# PROZ (Vitamin K-dependent protein Z), Macaca mulatta

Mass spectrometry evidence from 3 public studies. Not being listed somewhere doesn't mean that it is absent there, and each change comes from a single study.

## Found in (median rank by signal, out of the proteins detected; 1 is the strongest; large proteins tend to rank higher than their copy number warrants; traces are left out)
- cerebrospinal fluid | no. 520 of 750 (1 study)
- femoral vein | no. 1200 of 3300 (1 study)
- lung | no. 3700 of 6200 (1 study)
- skin of back | no. 3500 of 5300 (1 study)

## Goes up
- gestation day 135 vs day 85 [albumin-depleted amniotic fluid from pregnant rhesus macaques]: 1.7× (n=7)